Title: Protein abundance in untreated human 786-O renal carcinoma cells [1-433 of 2167]

Whole-cell lysates of the human clear-cell renal cell carcinoma line 786-O were analysed by label-free proteomics in the absence of drug treatment, as the control for a kinase-inhibitor study. 786-O cells lack functional VHL tumour suppressor, so hypoxia-inducible factor signalling is constitutively active in them, as in many clear-cell kidney tumours.

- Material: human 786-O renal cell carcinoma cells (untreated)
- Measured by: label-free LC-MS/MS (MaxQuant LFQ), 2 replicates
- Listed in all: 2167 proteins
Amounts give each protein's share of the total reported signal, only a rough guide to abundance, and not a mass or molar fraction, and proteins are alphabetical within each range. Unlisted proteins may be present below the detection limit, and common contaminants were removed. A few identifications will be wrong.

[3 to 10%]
ACTB/ACTG2 (Actin, cytoplasmic 1) [P60709]; MYH9/ACIN1/MYH7/… (Myosin-9) [P35579]; VIM/PRPH/NEFM/… (Vimentin) [P08670].

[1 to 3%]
AHNAK (Neuroblast differentiation-associated protein AHNAK) [Q09666]; ANXA2/ANXA2P2 (Annexin A2) [P07355]; EEF1A1/EEF1A1P5 (Elongation factor 1-alpha 1) [P68104]; EEF2 (Elongation factor 2) [P13639]; ENO1/ENO3 (Alpha-enolase) [P06733]; FLNA (Filamin-A) [P21333]; GAPDH/GAPDHS (Glyceraldehyde-3-phosphate dehydrogenase) [P04406]; HSP90AA1/HSP90AA2P/HSP90AA5P/… (Heat shock protein HSP 90-alpha) [P07900]; HSPA8/HSPA2 (Heat shock cognate 71 kDa protein) [P11142]; PKM/PKLR (Pyruvate kinase PKM) [P14618]; PPIA/PPIAL4A/PPIAL4D (Peptidyl-prolyl cis-trans isomerase A) [P62937]; TUBA1B/TUBAL3/TUBA4B (Tubulin alpha-1B chain) [P68363]; TUBB4B (Tubulin beta-4B chain) [P68371].

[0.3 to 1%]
ACTN4 (Alpha-actinin-4) [O43707]; AKR1B1/AKR1B15 (Aldo-keto reductase family 1 member B1) [P15121]; ALDOA/ALDOB (Fructose-bisphosphate aldolase A) [P04075]; ANXA1 (Annexin A1) [P04083]; ANXA5 (Annexin A5) [P08758]; CALR (Calreticulin) [P27797]; CFL1 (Cofilin-1) [P23528]; CLTC (Clathrin heavy chain 1) [Q00610]; FLNB (Filamin-B) [O75369]; H2AC14/H2AC12/H2AJ/… (Histone H2A type 1-J) [Q99878]; H2BC26/H2BC21/H2BC3/… (Histone H2B type 3-B) [Q8N257]; H4C1 (Histone H4) [P62805]; HNRNPA1/HNRNPA1L2 (Heterogeneous nuclear ribonucleoprotein A1) [P09651]; HNRNPA2B1 (Heterogeneous nuclear ribonucleoproteins A2/B1) [P22626]; HNRNPK (Heterogeneous nuclear ribonucleoprotein K) [P61978]; HSP90AB1/HSP90AB3P (Heat shock protein HSP 90-beta) [P08238]; HSPA5 (Endoplasmic reticulum chaperone BiP) [P11021]; HSPB1 (Heat shock protein beta-1) [P04792]; HSPD1 (60 kDa heat shock protein, mitochondrial) [P10809]; LDHA/LDHAL6A (L-lactate dehydrogenase A chain) [P00338]; LGALS1 (Galectin-1) [P09382]; LMNA (Prelamin-A/C) [P02545]; MSN (Moesin) [P26038].
MYL6 (Myosin light polypeptide 6) [P60660]; NCL (Nucleolin) [P19338]; NME2/NME2P1 (Nucleoside diphosphate kinase B) [P22392]; NPM1 (Nucleophosmin) [P06748]; P4HB (Protein disulfide-isomerase) [P07237]; PFN1 (Profilin-1) [P07737]; PGAM1/PGAM2/PGAM4 (Phosphoglycerate mutase 1) [P18669]; PGK1/PGK2 (Phosphoglycerate kinase 1) [P00558]; PLEC (Plectin) [Q15149]; PRDX1 (Peroxiredoxin-1) [Q06830]; RACK1 (Small ribosomal subunit protein RACK1) [P63244]; TMSB4X (Thymosin beta-4) [P62328]; TPM4 (Tropomyosin alpha-4 chain) [P67936]; TUBB/TUBB8B (Tubulin beta chain) [P07437]; YWHAZ (14-3-3 protein zeta/delta) [P63104].

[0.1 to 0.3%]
ACLY (ATP-citrate synthase) [P53396]; ACTN1/ACTN2/ACTN3 (Alpha-actinin-1) [P12814]; AHCY (Adenosylhomocysteinase) [P23526]; ANXA4 (Annexin A4) [P09525]; ANXA6 (Annexin A6) [P08133]; ATP5F1A (ATP synthase F(1) complex subunit alpha, mitochondrial) [P25705]; ATP5F1B (ATP synthase F(1) complex subunit beta, mitochondrial) [P06576]; CAP1 (Adenylyl cyclase-associated protein 1) [Q01518]; CCT2 (T-complex protein 1 subunit beta) [P78371]; CCT3 (T-complex protein 1 subunit gamma) [P49368]; CCT5 (T-complex protein 1 subunit epsilon) [P48643]; CCT6A (T-complex protein 1 subunit zeta) [P40227]; CCT7 (T-complex protein 1 subunit eta) [Q99832]; CCT8 (T-complex protein 1 subunit theta) [P50990]; CKAP4 (Cytoskeleton-associated protein 4) [Q07065]; CLIC1 (Chloride intracellular channel protein 1) [O00299]; CSE1L (Exportin-2) [P55060]; CTSD (Cathepsin D) [P07339]; DDX5 (Probable ATP-dependent RNA helicase DDX5) [P17844]; DYNC1H1 (Cytoplasmic dynein 1 heavy chain 1) [Q14204]; EEF1D (Elongation factor 1-delta) [P29692]; EEF1G (Elongation factor 1-gamma) [P26641]; EIF4A1 (Eukaryotic initiation factor 4A-I) [P60842]; EIF5A/EIF5AL1 (Eukaryotic translation initiation factor 5A-1) [P63241]; FASN (Fatty acid synthase) [P49327]; FSCN1 (Fascin) [Q16658]; GANAB (Neutral alpha-glucosidase AB) [Q14697].
GDI2 (Rab GDP dissociation inhibitor beta) [P50395]; GLS (Glutaminase kidney isoform, mitochondrial) [O94925]; GSTP1 (Glutathione S-transferase P) [P09211]; H1-2 (Histone H1.2) [P16403]; H2BC13/H2BC14/H2BC15/… (Histone H2B type 1-L) [Q99880]; H3C15 (Histone H3.2) [Q71DI3]; HMGB1/HMGB1P1 (High mobility group protein B1) [P09429]; HNRNPA3 (Heterogeneous nuclear ribonucleoprotein A3) [P51991]; HNRNPC (Heterogeneous nuclear ribonucleoproteins C1/C2) [P07910]; HNRNPD (Heterogeneous nuclear ribonucleoprotein D0) [Q14103]; HNRNPH1 (Heterogeneous nuclear ribonucleoprotein H) [P31943]; HNRNPL (Heterogeneous nuclear ribonucleoprotein L) [P14866]; HNRNPM (Heterogeneous nuclear ribonucleoprotein M) [P52272]; HNRNPU (Heterogeneous nuclear ribonucleoprotein U) [Q00839]; HSP90B1/HSP90B2P (Endoplasmin) [P14625]; HSPA4 (Heat shock 70 kDa protein 4) [P34932]; HSPA9 (Stress-70 protein, mitochondrial) [P38646]; HSPE1 (10 kDa heat shock protein, mitochondrial) [P61604]; ITGB1 (Integrin beta-1) [P05556]; KPNB1 (Importin subunit beta-1) [Q14974]; KRT8/KRT7 (Keratin, type II cytoskeletal 8) [P05787]; LDHB/LDHC (L-lactate dehydrogenase B chain) [P07195]; MDH2 (Malate dehydrogenase, mitochondrial) [P40926]; MIF (Macrophage migration inhibitory factor) [P14174]; MYL12A/MYL12B (Myosin regulatory light chain 12A) [P19105]; NAP1L1 (Nucleosome assembly protein 1-like 1) [P55209]; PABPC1/PABPC3/PABPC5 (Polyadenylate-binding protein 1) [P11940].
PARK7 (Parkinson disease protein 7) [Q99497]; PCBP1/PCBP4 (Poly(rC)-binding protein 1) [Q15365]; PDIA3 (Protein disulfide-isomerase A3) [P30101]; PFKP (ATP-dependent 6-phosphofructokinase, platelet type) [Q01813]; PRDX6 (Peroxiredoxin-6) [P30041]; PRKDC (DNA-dependent protein kinase catalytic subunit) [P78527]; RAN (GTP-binding nuclear protein Ran) [P62826]; RPL10A (Large ribosomal subunit protein uL1) [P62906]; RPL12 (Large ribosomal subunit protein uL11) [P30050]; RPL13 (Large ribosomal subunit protein eL13) [P26373]; RPL27 (Large ribosomal subunit protein eL27) [P61353]; RPL3/RPL3L (Large ribosomal subunit protein uL3) [P39023]; RPL4 (Large ribosomal subunit protein uL4) [P36578]; RPL5 (Large ribosomal subunit protein uL18) [P46777]; RPL6 (Large ribosomal subunit protein eL6) [Q02878]; RPL7 (Large ribosomal subunit protein uL30) [P18124]; RPL7A (Large ribosomal subunit protein eL8) [P62424]; RPLP0/RPLP0P6 (Large ribosomal subunit protein uL10) [P05388]; RPLP2 (Large ribosomal subunit protein P2) [P05387]; RPS11 (Small ribosomal subunit protein uS17) [P62280]; RPS12 (Small ribosomal subunit protein eS12) [P25398]; RPS3 (Small ribosomal subunit protein uS3) [P23396]; RPS3A (Small ribosomal subunit protein eS1) [P61247]; RPS4X (Small ribosomal subunit protein eS4, X isoform) [P62701]; RPS8 (Small ribosomal subunit protein eS8) [P62241]; RPSA (Small ribosomal subunit protein uS2) [P08865]; S100A11 (Protein S100-A11) [P31949].
SFPQ (Splicing factor, proline- and glutamine-rich) [P23246]; SLC25A6 (ADP/ATP translocase 3) [P12236]; SLC3A2 (Amino acid transporter heavy chain SLC3A2) [P08195]; SND1 (Staphylococcal nuclease domain-containing protein 1) [Q7KZF4]; SOD1 (Superoxide dismutase [Cu-Zn]) [P00441]; SPTAN1 (Spectrin alpha chain, non-erythrocytic 1) [Q13813]; SPTBN1 (Spectrin beta chain, non-erythrocytic 1) [Q01082]; STIP1 (Stress-induced-phosphoprotein 1) [P31948]; TAGLN2/TAGLN3 (Transgelin-2) [P37802]; TCP1 (T-complex protein 1 subunit alpha) [P17987]; TKT (Transketolase) [P29401]; TLN1 (Talin-1) [Q9Y490]; TMSB10 (Thymosin beta-10) [P63313]; TPI1 (Triosephosphate isomerase) [P60174]; TPM1 (Tropomyosin alpha-1 chain) [P09493]; TPM3 (Tropomyosin alpha-3 chain) [P06753]; TXN (Thioredoxin) [P10599]; UBA1 (Ubiquitin-like modifier-activating enzyme 1) [P22314]; UCHL1 (Ubiquitin carboxyl-terminal hydrolase isozyme L1) [P09936]; VCL (Vinculin) [P18206]; VCP (Transitional endoplasmic reticulum ATPase) [P55072]; VDAC1 (Non-selective voltage-gated ion channel VDAC1) [P21796]; WDR1 (WD repeat-containing protein 1) [O75083]; XRCC5 (X-ray repair cross-complementing protein 5) [P13010]; XRCC6 (X-ray repair cross-complementing protein 6) [P12956]; YBX1/YBX2 (Y-box-binding protein 1) [P67809]; YWHAB (14-3-3 protein beta/alpha) [P31946].
YWHAE (14-3-3 protein epsilon) [P62258].

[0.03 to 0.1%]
A1BG (Alpha-1B-glycoprotein) [P04217]; ACTR2 (Actin-related protein 2) [P61160]; ACTR3/ACTR3B (Actin-related protein 3) [P61158]; ALCAM (CD166 antigen) [Q13740]; ALDH1A1/ALDH1A2/ALDH1A3 (Aldehyde dehydrogenase 1A1) [P00352]; ALYREF (THO complex subunit 4) [Q86V81]; ANP32B (Acidic leucine-rich nuclear phosphoprotein 32 family member B) [Q92688]; ARF1/ARF3 (ADP-ribosylation factor 1) [P84077]; ARF4 (ADP-ribosylation factor 4) [P18085]; ARHGDIA (Rho GDP-dissociation inhibitor 1) [P52565].
ARPC1B (Actin-related protein 2/3 complex subunit 1B) [O15143]; ATIC (Bifunctional purine biosynthesis protein ATIC) [P31939]; ATP1A1/ATP1A3/ATP1A2/… (Sodium/potassium-transporting ATPase subunit alpha-1) [P05023]; B2M (Beta-2-microglobulin) [P61769]; BASP1 (Brain acid soluble protein 1) [P80723]; BBS9 (Protein PTHB1) [Q3SYG4]; BCAP31 (B-cell receptor-associated protein 31) [P51572]; BSG (Basigin) [P35613]; CACYBP (Calcyclin-binding protein) [Q9HB71]; CALD1/PPFIA2/PPFIA1 (Caldesmon) [Q05682].
CALU (Calumenin) [O43852]; CANX/CLGN (Calnexin) [P27824]; CAPN2 (Calpain-2 catalytic subunit) [P17655]; CAPZA1 (F-actin-capping protein subunit alpha-1) [P52907]; CAPZB (F-actin-capping protein subunit beta) [P47756]; CAVIN1 (Caveolae-associated protein 1) [Q6NZI2]; CBX3 (Chromobox protein homolog 3) [Q13185]; CCT4 (T-complex protein 1 subunit delta) [P50991]; CD44 (CD44 antigen) [P16070]; CDC37 (Hsp90 co-chaperone Cdc37) [Q16543].
CDC42 (Cell division control protein 42 homolog) [P60953]; CDK1 (Cyclin-dependent kinase 1) [P06493]; CLIC4/CLIC5/CLIC2/… (Chloride intracellular channel protein 4) [Q9Y696]; CLTA (Clathrin light chain A) [P09496]; CMPK1 (UMP-CMP kinase) [P30085]; CNDP2 (Cytosolic non-specific dipeptidase) [Q96KP4]; CNN2 (Calponin-2) [Q99439]; CNN3 (Calponin-3) [Q15417]; COPA (Coatomer subunit alpha) [P53621]; COPB2 (Coatomer subunit beta') [P35606].
CORO1C/CORO6/CORO1A (Coronin-1C) [Q9ULV4]; COTL1 (Coactosin-like protein) [Q14019]; CRYZ (Quinone oxidoreductase) [Q08257]; CS (Citrate synthase, mitochondrial) [O75390]; CSDE1 (Cold shock domain-containing protein E1) [O75534]; CTNNA1 (Catenin alpha-1) [P35221]; CTSZ (Cathepsin Z) [Q9UBR2]; DARS1 (Aspartate--tRNA ligase, cytoplasmic) [P14868]; DDX21 (Nucleolar RNA helicase 2) [Q9NR30]; DDX39A (ATP-dependent RNA helicase DDX39A) [O00148].
DDX3X/DDX3Y/DDX4 (ATP-dependent RNA helicase DDX3X) [O00571]; DHX9 (ATP-dependent RNA helicase A) [Q08211]; DPYSL3/DPYS/DPYSL4 (Dihydropyrimidinase-related protein 3) [Q14195]; EEF1A2 (Elongation factor 1-alpha 2) [Q05639]; EEF1B2 (Elongation factor 1-beta) [P24534]; EFHD2/EFHD1 (EF-hand domain-containing protein D2) [Q96C19]; EIF2S1 (Eukaryotic translation initiation factor 2 subunit 1) [P05198]; EIF2S2 (Eukaryotic translation initiation factor 2 subunit 2) [P20042]; EIF2S3/EIF2S3B (Eukaryotic translation initiation factor 2 subunit 3) [P41091]; EIF3A (Eukaryotic translation initiation factor 3 subunit A) [Q14152].
EIF3B (Eukaryotic translation initiation factor 3 subunit B) [P55884]; EIF3C/EIF3CL (Eukaryotic translation initiation factor 3 subunit C) [Q99613]; EIF3D (Eukaryotic translation initiation factor 3 subunit D) [O15371]; EIF3E (Eukaryotic translation initiation factor 3 subunit E) [P60228]; EIF3I (Eukaryotic translation initiation factor 3 subunit I) [Q13347]; EIF3L (Eukaryotic translation initiation factor 3 subunit L) [Q9Y262]; EIF4G1/C7orf57 (Eukaryotic translation initiation factor 4 gamma 1) [Q04637]; EIF4H (Eukaryotic translation initiation factor 4H) [Q15056]; EIF6 (Eukaryotic translation initiation factor 6) [P56537]; ENAH/EVL (Protein enabled homolog) [Q8N8S7].
EPRS1 (Bifunctional glutamate/proline--tRNA ligase) [P07814]; ERH (Enhancer of rudimentary homolog) [P84090]; EZR (Ezrin) [P15311]; FABP5/FABP5P3 (Fatty acid-binding protein 5) [Q01469]; FHL2 (Four and a half LIM domains protein 2) [Q14192]; FKBP4 (Peptidyl-prolyl cis-trans isomerase FKBP4) [Q02790]; FN1 (Fibronectin) [P02751]; FUBP1 (Far upstream element-binding protein 1) [Q96AE4]; FUS (RNA-binding protein FUS) [P35637]; G3BP1 (Ras GTPase-activating protein-binding protein 1) [Q13283].
G6PD (Glucose-6-phosphate 1-dehydrogenase) [P11413]; GARS1 (Glycine--tRNA ligase) [P41250]; GART (Trifunctional purine biosynthetic protein adenosine-3) [P22102]; GLUD1/GLUD2 (Glutamate dehydrogenase 1, mitochondrial) [P00367]; GMPS (GMP synthase [glutamine-hydrolyzing]) [P49915]; GNAI3/GNAT1/GNAO1/… (Guanine nucleotide-binding protein G(i) subunit alpha-3) [P08754]; GNB1/GNB3 (Guanine nucleotide-binding protein G(I)/G(S)/G(T) subunit beta-1) [P62873]; GPI (Glucose-6-phosphate isomerase) [P06744]; GSTO1 (Glutathione S-transferase omega-1) [P78417]; HDGF/HDGFL3 (Hepatoma-derived growth factor) [P51858].
HDLBP (Vigilin) [Q00341]; HINT1 (Adenosine 5'-monophosphoramidase HINT1) [P49773]; HLA-A/HLA-H (HLA class I histocompatibility antigen, A alpha chain) [P04439]; HMGB2 (High mobility group protein B2) [P26583]; HNRNPAB (Heterogeneous nuclear ribonucleoprotein A/B) [Q99729]; HNRNPF (Heterogeneous nuclear ribonucleoprotein F) [P52597]; HNRNPR (Heterogeneous nuclear ribonucleoprotein R) [O43390]; HSPA1B/HSPA1A (Heat shock 70 kDa protein 1B) [P0DMV9]; HSPH1 (Heat shock protein 105 kDa) [Q92598]; IARS1 (Isoleucine--tRNA ligase, cytoplasmic) [P41252].
IDH2 (Isocitrate dehydrogenase [NADP], mitochondrial) [P48735]; ILF2 (Interleukin enhancer-binding factor 2) [Q12905]; ILF3 (Interleukin enhancer-binding factor 3) [Q12906]; IMPDH2 (Inosine-5'-monophosphate dehydrogenase 2) [P12268]; IPO5/RANBP6 (Importin-5) [O00410]; IQGAP1 (Ras GTPase-activating-like protein IQGAP1) [P46940]; JPT1 (Jupiter microtubule associated homolog 1) [Q9UK76]; KHSRP (Far upstream element-binding protein 2) [Q92945]; KIF5B/KIF5C/KIF5A (Kinesin-1 heavy chain) [P33176]; KPNA2 (Importin subunit alpha-1) [P52292].
KRT18 (Keratin, type I cytoskeletal 18) [P05783]; LAMP1 (Lysosome-associated membrane glycoprotein 1) [P11279]; LAP3 (Cytosol aminopeptidase) [P28838]; LASP1 (LIM and SH3 domain protein 1) [Q14847]; LCP1 (Plastin-2) [P13796]; LMNB1 (Lamin-B1) [P20700]; LMNB2 (Lamin-B2) [Q03252]; LRPPRC (Leucine-rich PPR motif-containing protein, mitochondrial) [P42704]; LRRC59 (Leucine-rich repeat-containing protein 59) [Q96AG4]; MAP4 (Microtubule-associated protein 4) [P27816].
MAPRE1 (Microtubule-associated protein RP/EB family member 1) [Q15691]; MATR3 (Matrin-3) [P43243]; MDH1 (Malate dehydrogenase, cytoplasmic) [P40925]; MTHFD1 (C-1-tetrahydrofolate synthase, cytoplasmic) [P11586]; MTPN (Myotrophin) [P58546]; MYL1/MYL3 (Myosin light chain 1/3, skeletal muscle isoform) [P05976]; MYOF/DYSF (Myoferlin) [Q9NZM1]; NACA/NACA4P (Nascent polypeptide-associated complex subunit alpha) [Q13765]; NAMPT (Nicotinamide phosphoribosyltransferase) [P43490]; NAPA/NAPB (Alpha-soluble NSF attachment protein) [P54920].
NASP (Nuclear autoantigenic sperm protein) [P49321]; NDRG1 (Protein NDRG1) [Q92597]; NNMT (Nicotinamide N-methyltransferase) [P40261]; NONO (Non-POU domain-containing octamer-binding protein) [Q15233]; NSUN2 (RNA cytosine C(5)-methyltransferase NSUN2) [Q08J23]; NUDC (Nuclear migration protein nudC) [Q9Y266]; OAT (Ornithine aminotransferase, mitochondrial) [P04181]; PA2G4 (Proliferation-associated protein 2G4) [Q9UQ80]; PAICS (Bifunctional phosphoribosylaminoimidazole carboxylase/phosphoribosylaminoimidazole succinocarboxamide synthetase) [P22234]; PAK2/PAK3/PAK1 (Serine/threonine-protein kinase PAK 2) [Q13177].
PARP1 (Poly [ADP-ribose] polymerase 1) [P09874]; PCBP2 (Poly(rC)-binding protein 2) [Q15366]; PCNA (Proliferating cell nuclear antigen) [P12004]; PDCD6IP (Programmed cell death 6-interacting protein) [Q8WUM4]; PDIA4 (Protein disulfide-isomerase A4) [P13667]; PDIA6 (Protein disulfide-isomerase A6) [Q15084]; PDLIM1 (PDZ and LIM domain protein 1) [O00151]; PEBP1 (Phosphatidylethanolamine-binding protein 1) [P30086]; PGD (6-phosphogluconate dehydrogenase, decarboxylating) [P52209]; PHB1 (Prohibitin 1) [P35232].
PLIN3 (Perilipin-3) [O60664]; PLS3 (Plastin-3) [P13797]; PPA1 (Inorganic pyrophosphatase) [Q15181]; PPIB (Peptidyl-prolyl cis-trans isomerase B) [P23284]; PPP1CA (Serine/threonine-protein phosphatase PP1-alpha catalytic subunit) [P62136]; PPP2R1A/PPP2R1B (Serine/threonine-protein phosphatase 2A 65 kDa regulatory subunit A alpha isoform) [P30153]; PRDX2 (Peroxiredoxin-2) [P32119]; PRDX3 (Thioredoxin-dependent peroxide reductase, mitochondrial) [P30048]; PRDX4 (Peroxiredoxin-4) [Q13162]; PRKCSH (Glucosidase 2 subunit beta) [P14314].
PSAP (Prosaposin) [P07602]; PSAT1 (Phosphoserine aminotransferase) [Q9Y617]; PSMA1 (Proteasome subunit alpha type-1) [P25786]; PSMA4 (Proteasome subunit alpha type-4) [P25789]; PSMA5 (Proteasome subunit alpha type-5) [P28066]; PSMA6 (Proteasome subunit alpha type-6) [P60900]; PSMA7/PSMA8 (Proteasome subunit alpha type-7) [O14818]; PSMC2 (26S proteasome regulatory subunit 7) [P35998]; PSMD2 (26S proteasome non-ATPase regulatory subunit 2) [Q13200]; PTBP1 (Polypyrimidine tract-binding protein 1) [P26599].
PTGES3 (Prostaglandin E synthase 3) [Q15185]; PTMA (Prothymosin alpha) [P06454]; RAB2A/RAB2B (Ras-related protein Rab-2A) [P61019]; RAB7A (Ras-related protein Rab-7a) [P51149]; RAC1/RAC3/RHOJ/… (Ras-related C3 botulinum toxin substrate 1) [P63000]; RANBP1 (Ran-specific GTPase-activating protein) [P43487]; RANGAP1 (Ran GTPase-activating protein 1) [P46060]; RARS1 (Arginine--tRNA ligase, cytoplasmic) [P54136]; RBM3 (RNA-binding protein 3) [P98179]; RBMX/RBMXL1/RBMXL2/… (RNA-binding motif protein, X chromosome) [P38159].
RCC2 (Protein RCC2) [Q9P258]; RCN1 (Reticulocalbin-1) [Q15293]; RHOA (Transforming protein RhoA) [P61586]; RNH1 (Ribonuclease inhibitor) [P13489]; RPL10/RPL10L (Large ribosomal subunit protein uL16) [P27635]; RPL11 (Large ribosomal subunit protein uL5) [P62913]; RPL13A/RPL13AP3 (Large ribosomal subunit protein uL13) [P40429]; RPL14 (Large ribosomal subunit protein eL14) [P50914]; RPL15 (Large ribosomal subunit protein eL15) [P61313]; RPL17 (Large ribosomal subunit protein uL22) [P18621].
RPL18 (Large ribosomal subunit protein eL18) [Q07020]; RPL18A (Large ribosomal subunit protein eL20) [Q02543]; RPL19 (Large ribosomal subunit protein eL19) [P84098]; RPL21 (Large ribosomal subunit protein eL21) [P46778]; RPL22 (Large ribosomal subunit protein eL22) [P35268]; RPL23 (Large ribosomal subunit protein uL14) [P62829]; RPL23A (Large ribosomal subunit protein uL23) [P62750]; RPL24 (Large ribosomal subunit protein eL24) [P83731]; RPL26L1 (Ribosomal protein uL24-like) [Q9UNX3]; RPL27A (Large ribosomal subunit protein uL15) [P46776].
RPL28 (Large ribosomal subunit protein eL28) [P46779]; RPL30 (Large ribosomal subunit protein eL30) [P62888]; RPL31 (Large ribosomal subunit protein eL31) [P62899]; RPL32 (Large ribosomal subunit protein eL32) [P62910]; RPL35 (Large ribosomal subunit protein uL29) [P42766]; RPL8 (Large ribosomal subunit protein uL2) [P62917]; RPL9 (Large ribosomal subunit protein uL6) [P32969]; RPLP1 (Large ribosomal subunit protein P1) [P05386]; RPN1 (Dolichyl-diphosphooligosaccharide--protein glycosyltransferase subunit 1) [P04843]; RPS13 (Small ribosomal subunit protein uS15) [P62277].
RPS14 (Small ribosomal subunit protein uS11) [P62263]; RPS15A (Small ribosomal subunit protein uS8) [P62244]; RPS16 (Small ribosomal subunit protein uS9) [P62249]; RPS17 (Small ribosomal subunit protein eS17) [P08708]; RPS18 (Small ribosomal subunit protein uS13) [P62269]; RPS19 (Small ribosomal subunit protein eS19) [P39019]; RPS2 (Small ribosomal subunit protein uS5) [P15880]; RPS20 (Small ribosomal subunit protein uS10) [P60866]; RPS21 (Small ribosomal subunit protein eS21) [P63220]; RPS25 (Small ribosomal subunit protein eS25) [P62851].
RPS26/RPS26P11 (Small ribosomal subunit protein eS26) [P62854]; RPS27 (Small ribosomal subunit protein eS27) [P42677]; RPS27A (Ubiquitin-ribosomal protein eS31 fusion protein) [P62979]; RPS28 (Small ribosomal subunit protein eS28) [P62857]; RPS5 (Small ribosomal subunit protein uS7) [P46782]; RPS6 (Small ribosomal subunit protein eS6) [P62753]; RPS7 (Small ribosomal subunit protein eS7) [P62081]; RPS9 (Small ribosomal subunit protein uS4) [P46781]; RTN4 (Reticulon-4) [Q9NQC3]; S100A10 (Protein S100-A10) [P60903].
S100A6 (Protein S100-A6) [P06703]; SEPTIN11/SEPTIN6 (Septin-11) [Q9NVA2]; SEPTIN2 (Septin-2) [Q15019]; SEPTIN7/SEPTIN14 (Septin-7) [Q16181]; SEPTIN9 (Septin-9) [Q9UHD8]; SERBP1 (SERPINE1 mRNA-binding protein 1) [Q8NC51]; SET/SETSIP (Protein SET) [Q01105]; SHMT2 (Serine hydroxymethyltransferase, mitochondrial) [P34897]; SLC25A3 (Solute carrier family 25 member 3) [Q00325]; SLC2A1 (Solute carrier family 2, facilitated glucose transporter member 1) [P11166].
SNRPB/SNRPN (Small nuclear ribonucleoprotein-associated proteins B and B') [P14678]; SRSF1 (Serine/arginine-rich splicing factor 1) [Q07955]; SRSF3 (Serine/arginine-rich splicing factor 3) [P84103]; ST13/ST13P5/ST13P4 (Hsc70-interacting protein) [P50502]; STAT1 (Signal transducer and activator of transcription 1-alpha/beta) [P42224]; STMN1 (Stathmin) [P16949]; SUB1 (Activated RNA polymerase II transcriptional coactivator p15) [P53999]; SYNCRIP (Heterogeneous nuclear ribonucleoprotein Q) [O60506]; TALDO1 (Transaldolase) [P37837]; TARS1/TARS3 (Threonine--tRNA ligase 1, cytoplasmic) [P26639].
TBCA (Tubulin-specific chaperone A) [O75347]; TFRC/TFR2 (Transferrin receptor protein 1) [P02786]; TGM2 (Protein-glutamine gamma-glutamyltransferase 2) [P21980]; THBS1/THBS2 (Thrombospondin-1) [P07996]; TPT1/TPT1P8 (Translationally-controlled tumor protein) [P13693]; TRIM28 (Transcription intermediary factor 1-beta) [Q13263]; TTN (Titin) [Q8WZ42]; TUBA4A (Tubulin alpha-4A chain) [P68366]; TUBB3 (Tubulin beta-3 chain) [Q13509]; TUBB6 (Tubulin beta-6 chain) [Q9BUF5].
TUBB8 (Tubulin beta-8 chain) [Q3ZCM7]; TUFM (Elongation factor Tu, mitochondrial) [P49411]; TXNDC5 (Thioredoxin domain-containing protein 5) [Q8NBS9]; VARS1 (Valine--tRNA ligase) [P26640]; VAT1 (Synaptic vesicle membrane protein VAT-1 homolog) [Q99536]; VDAC2 (Non-selective voltage-gated ion channel VDAC2) [P45880]; YWHAG (14-3-3 protein gamma) [P61981]; YWHAH (14-3-3 protein eta) [Q04917]; YWHAQ (14-3-3 protein theta) [P27348]; ZYX (Zyxin) [Q15942].

Values are each protein's share of the total measured protein signal, not absolute amounts. Cytoskeletal proteins lead the list, with vimentin, cytoplasmic actin, non-muscle myosin-9 and filamin A at the top. High vimentin fits the mesenchymal character of this line. Glycolytic enzymes (alpha-enolase, GAPDH, pyruvate kinase PKM, aldolase A, lactate dehydrogenase A, phosphoglycerate kinase 1) are also prominent.